## Metabolite changes in human AML cell lines after 24 h of 1 µM cytarabine (positive-ion LC-MS)

Eight human acute myeloid leukemia cell lines were exposed to 1 µM cytarabine (ara-C) or left untreated for 24 hours, then washed and extracted for reversed-phase LC-MS. Cytarabine is a deoxycytidine analog. Once phosphorylated inside the cell to ara-CTP, it is built into DNA and stalls replication, which makes it a mainstay of AML induction therapy.

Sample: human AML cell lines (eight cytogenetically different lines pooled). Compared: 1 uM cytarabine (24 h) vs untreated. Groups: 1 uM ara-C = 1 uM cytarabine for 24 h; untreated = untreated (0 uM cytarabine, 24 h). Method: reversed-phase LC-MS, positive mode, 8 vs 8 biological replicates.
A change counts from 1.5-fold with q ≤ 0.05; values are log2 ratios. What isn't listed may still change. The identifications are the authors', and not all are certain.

Of 78 compounds tested, 1 was higher and none lower in “1 uM ara-C” than in “untreated”.

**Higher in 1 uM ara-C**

| metabolite | log2 fold change | consistent replicates |
| --- | --- | --- |
| Hexose 6-phosphate | +1.8 | 8/8 |

Hexose 6-phosphate passes the test, and it is higher in treated cells. It is a low-abundance feature in this assay, and glucose 6-phosphate cannot be told apart from other hexose 6-phosphate isomers. The lines differ in cytogenetics and drug sensitivity, so the response may not be uniform across them.